Glycerol 3-phosphate (entries 1 to 299 of 599)

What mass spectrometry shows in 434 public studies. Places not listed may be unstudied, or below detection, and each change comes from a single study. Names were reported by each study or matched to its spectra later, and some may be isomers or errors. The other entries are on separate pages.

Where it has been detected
* blood plasma (Homo sapiens) [32 studies]
* liver (Mus musculus) [32 studies]
* blood serum (Mus musculus) [28 studies]
* blood plasma (Mus musculus) [20 studies]
* heart (Mus musculus) [15 studies]
* blood serum (Homo sapiens) [13 studies]
* infected red blood cells (Plasmodium falciparum with Homo sapiens) [11 studies]
* kidney (Mus musculus) [10 studies]
* skeletal muscle (Mus musculus) [9 studies]
* cerebrospinal fluid (Homo sapiens) [7 studies]
* K562 cells (Homo sapiens) [7 studies]
* feces (Homo sapiens) [7 studies]
* liver (Rattus norvegicus) [7 studies]
* cultured cells (Escherichia coli) [6 studies]
* brain (Mus musculus) [6 studies]
* lung (Mus musculus) [6 studies]
* gastrocnemius muscle (Mus musculus) [6 studies]
* cecal contents (Mus musculus) [6 studies]
* bone marrow-derived macrophages (Mus musculus) [6 studies]
* liver (Homo sapiens) [5 studies]
* urine (Homo sapiens) [5 studies]
* feces (Mus musculus) [5 studies]
* cerebrospinal fluid (Mus musculus) [5 studies]
* cultured cells (Saccharomyces cerevisiae) [5 studies]
* hippocampus (Mus musculus) [4 studies]
* spleen (Mus musculus) [4 studies]
* heart (Rattus norvegicus) [4 studies]
* blood plasma (Rattus norvegicus) [4 studies]
* feces (microbial community with Homo sapiens) [4 studies]
* red blood cells (Homo sapiens) [3 studies]
* MDA-MB-231 cells (Homo sapiens) [3 studies]
* HEK293 cells (Homo sapiens) [3 studies]
* quadriceps muscle (Mus musculus) [3 studies]
* CD8+ T cells (Mus musculus) [3 studies]
* urine (Mus musculus) [3 studies]
* cultured cells (Synechococcus elongatus) [3 studies]
* shoot (Arabidopsis thaliana) [2 studies]
* leaf (Arabidopsis thaliana) [2 studies]
* skeletal muscle (Bos taurus) [2 studies]
* L1 larva (Caenorhabditis elegans) [2 studies]
* liver (Danio rerio) [2 studies]
* whole body (Drosophila melanogaster) [2 studies]
* head (Drosophila melanogaster) [2 studies]
* prostate cancer cell lines (Homo sapiens) [2 studies]
* stomach cancer cell lines (Homo sapiens) [2 studies]
* thyroid cancer cells (Homo sapiens) [2 studies]
* urinary tract cancer cells (Homo sapiens) [2 studies]
* skeletal muscle (Homo sapiens) [2 studies]
* A375 cells (Homo sapiens) [2 studies]
* cerebellum (Homo sapiens) [2 studies]
* A549 cells (Homo sapiens) [2 studies]
* SEM cells (Homo sapiens) [2 studies]
* HEK293T cells (Homo sapiens) [2 studies]
* embryo (Hordeum vulgare) [2 studies]
* leaf (Lactuca sativa) [2 studies]
* heart ventricle (Mus musculus) [2 studies]
* brown adipose tissue (Mus musculus) [2 studies]
* CD4+ T cells (Mus musculus) [2 studies]
* macrophages (Mus musculus) [2 studies]
* peritoneal macrophages (Mus musculus) [2 studies]
* colon (Mus musculus) [2 studies]
* cecum (Mus musculus) [2 studies]
* retina (Mus musculus) [2 studies]
* colon contents (Mus musculus) [2 studies]
* frontal cortex (Mus musculus) [2 studies]
* cortex (Mus musculus) [2 studies]
* brain (Rattus norvegicus) [2 studies]
* hippocampus (Rattus norvegicus) [2 studies]
* right ventricle (Rattus norvegicus) [2 studies]
* cultured cells (Salmonella enterica) [2 studies]
* sea ice (microbial community) [2 studies]
* cultured cells (Acinetobacter johnsonii) [1 study]
* cultured cells (Acinetobacter radioresistens) [1 study]
* edible part (Allium cepa) [1 study]
* bulb (Allium sativum) [1 study]
* whole animal (Aphaenogaster picea) [1 study]
* seedling shoots (Arabidopsis thaliana) [1 study]
* inflorescence (Arabidopsis thaliana) [1 study]
* root (Arabidopsis thaliana) [1 study]
* cultured cells (Auxenochlorella protothecoides) [1 study]
* cultured cells (Beauveria bassiana) [1 study]
* edible part (Beta vulgaris) [1 study]
* blood serum (Bos indicus) [1 study]
* blood plasma (Bos taurus) [1 study]
* uterine fluid (Bos taurus) [1 study]
* whole animal (Caenorhabditis elegans) [1 study]
* cultured cells (Candida albicans) [1 study]
* duodenum (Canis lupus familiaris) [1 study]
* ileum (Canis lupus familiaris) [1 study]
* colon (Canis lupus familiaris) [1 study]
* MDCK cells (Canis lupus familiaris) [1 study]
* milk (Capra hircus) [1 study]
* edible part (Capsicum annuum) [1 study]
* protonema (Ceratodon purpureus) [1 study]
* cultured cells (Chlamydomonas reinhardtii) [1 study]
* edible part (Cicer arietinum) [1 study]
* larva (Danio rerio) [1 study]
* embryo (Danio rerio) [1 study]
* brain (Danio rerio) [1 study]
* eye (Danio rerio) [1 study]
* fin (Danio rerio) [1 study]
* heart (Danio rerio) [1 study]
* intestine (Danio rerio) [1 study]
* muscle (Danio rerio) [1 study]
* blood serum (Danio rerio) [1 study]
* edible part (Daucus carota) [1 study]
* larva (Drosophila melanogaster) [1 study]
* whole body (Drosophila pseudoobscura) [1 study]
* whole body (Drosophila sechellia) [1 study]
* whole body (Drosophila simulans) [1 study]
* larva (Duponchelia fovealis) [1 study]
* larva (Duponchelia fovealis with Beauveria bassiana) [1 study]
* feces (Felis catus) [1 study]
* edible part (Fragaria x ananassa) [1 study]
* fruit (Fragaria x ananassa) [1 study]
* cultured cells (Fusobacterium nucleatum) [1 study]
* edible part (Glycine max) [1 study]
* latex (Hevea brasiliensis) [1 study]
* autonomic ganglia cancer cell lines (Homo sapiens) [1 study]
* biliary tract cancer cell lines (Homo sapiens) [1 study]
* bone cancer cell lines (Homo sapiens) [1 study]
* breast cancer cell lines (Homo sapiens) [1 study]
* central nervous system cancer cell lines (Homo sapiens) [1 study]
* endometrium cancer cell lines (Homo sapiens) [1 study]
* haematopoietic and lymphoid cancer cell lines (Homo sapiens) [1 study]
* kidney cancer cell lines (Homo sapiens) [1 study]
* large intestine cancer cell lines (Homo sapiens) [1 study]
* liver cancer cell lines (Homo sapiens) [1 study]
* lung cancer cell lines (Homo sapiens) [1 study]
* esophagus cancer cell lines (Homo sapiens) [1 study]
* ovary cancer cell lines (Homo sapiens) [1 study]
* pancreas cancer cell lines (Homo sapiens) [1 study]
* pleura cancer cell lines (Homo sapiens) [1 study]
* salivary gland cancer cell lines (Homo sapiens) [1 study]
* skin cancer cell lines (Homo sapiens) [1 study]
* soft tissue cancer cell lines (Homo sapiens) [1 study]
* upper aerodigestive tract cancer cell lines (Homo sapiens) [1 study]
* MDA-MB-468 cells (Homo sapiens) [1 study]
* scalp (Homo sapiens) [1 study]
* prostate (Homo sapiens) [1 study]
* PC-3 cells (Homo sapiens) [1 study]
* HepG2 cells (Homo sapiens) [1 study]
* neuroblastoma cell lines (Homo sapiens) [1 study]
* osteosarcoma cell lines (Homo sapiens) [1 study]
* ovarian cancer cell lines (Homo sapiens) [1 study]
* pancreatic cancer cell lines (Homo sapiens) [1 study]
* soft tissue sarcoma cells (Homo sapiens) [1 study]
* breast milk (Homo sapiens) [1 study]
* HTR-8/SVneo cells (Homo sapiens) [1 study]
* blood serum (Homo sapiens with Plasmodium falciparum) [1 study]
* fibroblasts (Homo sapiens) [1 study]
* MCF7 cells (Homo sapiens) [1 study]
* NCI/ADR-RES cells (Homo sapiens) [1 study]
* 8988T cells (Homo sapiens) [1 study]
* HT-1080 cells (Homo sapiens) [1 study]
* induced neurons (Homo sapiens) [1 study]
* HK-2 cells (Homo sapiens) [1 study]
* 786-O cells (Homo sapiens) [1 study]
* 786-M1A cells (Homo sapiens) [1 study]
* 786-M2A cells (Homo sapiens) [1 study]
* HOG cells (Homo sapiens) [1 study]
* brain organoids (Homo sapiens) [1 study]
* MOLM-13 cells (Homo sapiens) [1 study]
* midbrain organoids (Homo sapiens) [1 study]
* saliva (Homo sapiens) [1 study]
* neutrophils (Homo sapiens) [1 study]
* thyroid (Homo sapiens) [1 study]
* hPSC-derived Schwann cells (Homo sapiens) [1 study]
* fallopian tube epithelial cells (Homo sapiens) [1 study]
* ovarian cancer cells (Homo sapiens) [1 study]
* BIN-67 cells (Homo sapiens) [1 study]
* UOK262 cells (Homo sapiens) [1 study]
* inferior temporal gyrus (Homo sapiens) [1 study]
* prostate tumor xenograft (Homo sapiens with Mus musculus) [1 study]
* SGBS adipocytes (Homo sapiens) [1 study]
* colorectal cancer cells (Homo sapiens) [1 study]
* rectal tumor (Homo sapiens) [1 study]
* KURAMOCHI cells (Homo sapiens) [1 study]
* primary tumor (Homo sapiens) [1 study]
* metastatic tumor (Homo sapiens) [1 study]
* JHOC-5 cells (Homo sapiens) [1 study]
* skin-derived cells (Homo sapiens) [1 study]
* U2OS cells (Homo sapiens) [1 study]
* BT-474 cells (Homo sapiens) [1 study]
* pulmonary artery smooth muscle cells (Homo sapiens) [1 study]
* MDA-MB-453 cells (Homo sapiens) [1 study]
* lymphoblastoid cells (Homo sapiens) [1 study]
* iPSC-derived cardiomyocytes (Homo sapiens) [1 study]
* lung tumor (Homo sapiens) [1 study]
* MIA PaCa-2 cells (Homo sapiens) [1 study]
* red blood cells (Homo sapiens with Plasmodium falciparum) [1 study]
* CAR-T cells (Homo sapiens) [1 study]
* blood (Homo sapiens) [1 study]
* vitreous humor (Homo sapiens) [1 study]
* CAL-51 cells (Homo sapiens) [1 study]
* A375-VR cells (Homo sapiens) [1 study]
* natural killer cells (Homo sapiens) [1 study]
* IMR-90 cells (Homo sapiens) [1 study]
* H1299 cells (Homo sapiens) [1 study]
* clear cell renal cell carcinoma (Homo sapiens) [1 study]
* kidney (Homo sapiens) [1 study]
* pancreas (Homo sapiens) [1 study]
* left ventricle (Homo sapiens) [1 study]
* right atrium (Homo sapiens) [1 study]
* right ventricle (Homo sapiens) [1 study]
* cerebral cortex (Homo sapiens) [1 study]
* iPSC-derived forebrain neurons (Homo sapiens) [1 study]
* NALM-6 cells (Homo sapiens) [1 study]
* REH cells (Homo sapiens) [1 study]
* MDS-L cells (Homo sapiens) [1 study]
* SEM cells from CNS (Homo sapiens) [1 study]
* glioma stem cells (Homo sapiens) [1 study]
* shoot (Hordeum vulgare) [1 study]
* edible part (Lactuca sativa) [1 study]
* seed (Lens culinaris) [1 study]
* liver (Macaca fascicularis) [1 study]
* blood serum (Macaca fascicularis) [1 study]
* hepatic portal vein serum (Macaca fascicularis) [1 study]
* fruit (Malus domestica) [1 study]
* cecal contents (Mesocricetus auratus) [1 study]
* juvenile (Metacarcinus magister) [1 study]
* cultured cells (Mortierella alpina) [1 study]
* epididymal white adipose tissue (Mus musculus) [1 study]
* hindbrain (Mus musculus) [1 study]
* feces (Mus musculus with Bacteroides acidifaciens) [1 study]
* feces (Mus musculus with Clostridia) [1 study]
* feces (Mus musculus with Escherichia coli) [1 study]
* bone marrow (Mus musculus) [1 study]
* heart left ventricle (Mus musculus) [1 study]
* cecal contents (Mus musculus with Clostridioides difficile) [1 study]
* blood serum (Mus musculus with Pseudomonas aeruginosa) [1 study]
* tumor interstitial fluid (Mus musculus) [1 study]
* blood (Mus musculus) [1 study]
* kidney cortex (Mus musculus) [1 study]
* small intestine contents (Mus musculus) [1 study]
* cecal contents (Mus musculus with Clostridium sporogenes) [1 study]
* feces (Mus musculus with Clostridium sporogenes) [1 study]
* soft tissue sarcoma (Mus musculus) [1 study]
* cecal contents (Mus musculus with Bacteroides thetaiotaomicron with Clostridium sporogenes with Escherichia coli) [1 study]
* cecal contents (Mus musculus with Bacteroides thetaiotaomicron with Clostridium sporogenes with Escherichia coli with Clostridioides difficile) [1 study]
* blood plasma (Mus musculus with Plasmodium chabaudi) [1 study]
* podocytes (Mus musculus) [1 study]
* hypothalamus (Mus musculus) [1 study]
* medulla (Mus musculus) [1 study]
* midbrain (Mus musculus) [1 study]
* olfactory bulb (Mus musculus) [1 study]
* pons (Mus musculus) [1 study]
* thalamus (Mus musculus) [1 study]
* basal ganglia (Mus musculus) [1 study]
* macrophages (Mus musculus with Homo sapiens) [1 study]
* peritoneal macrophages (Mus musculus with Homo sapiens) [1 study]
* stress erythroid progenitors (Mus musculus) [1 study]
* red blood cells (Mus musculus) [1 study]
* duodenum (Mus musculus) [1 study]
* skeletal muscle (tibialis anterior) (Mus musculus) [1 study]
* skeletal muscle (upper arm) (Mus musculus) [1 study]
* 4T1 cells (Mus musculus) [1 study]
* cecum (Mus musculus with Escherichia coli) [1 study]
* hematopoietic stem and progenitor cells (Mus musculus) [1 study]
* tumor-infiltrating neutrophils (Mus musculus) [1 study]
* cecum (Mus musculus with microbial community) [1 study]
* intestinal epithelial cells (Mus musculus) [1 study]
* Fh1fl/fl cells (Mus musculus) [1 study]
* Fh1-/- cells (Mus musculus) [1 study]
* kidney epithelial cells (Mus musculus) [1 study]
* subcutaneous adipose tissue (Mus musculus) [1 study]
* mesenchymal stem cells (Mus musculus) [1 study]
* alveolar macrophages (Mus musculus) [1 study]
* spleen B cells (Mus musculus) [1 study]
* microglia (Mus musculus) [1 study]
* blood CD8+ T cells (Mus musculus) [1 study]
* spleen and lymph node CD8+ T cells (Mus musculus) [1 study]
* choroid plexus (Mus musculus) [1 study]
* dorsal root ganglion (Mus musculus) [1 study]
* cultured kidney cells (Mus musculus) [1 study]
* fetal brain (Mus musculus) [1 study]
* fetal heart (Mus musculus) [1 study]
* fetal liver (Mus musculus) [1 study]
* placenta (Mus musculus) [1 study]
* HY19636 cells (Mus musculus) [1 study]
* MEL cells (Mus musculus) [1 study]
* small intestine (Mus musculus) [1 study]
* embryonic liver (Mus musculus) [1 study]
* embryonic cerebrospinal fluid (Mus musculus) [1 study]
* colon mucosa (Mus musculus) [1 study]
* extraocular muscle (Mus musculus) [1 study]
* bladder (Mus musculus) [1 study]
* pancreas (Mus musculus) [1 study]
* thymus (Mus musculus) [1 study]
* tongue (Mus musculus) [1 study]
* stomach contents (Mus musculus) [1 study]
* proximal small intestine contents (Mus musculus) [1 study]
* mid small intestine contents (Mus musculus) [1 study]
* distal small intestine contents (Mus musculus) [1 study]
* bronchoalveolar lavage fluid (Mus musculus) [1 study]
* bone marrow-derived macrophages (Mus musculus with Escherichia coli) [1 study]
* Pfa1 cells (Mus musculus) [1 study]
* cerebral cortex (Mus musculus) [1 study]
* extensor digitorum longus muscle (Mus musculus) [1 study]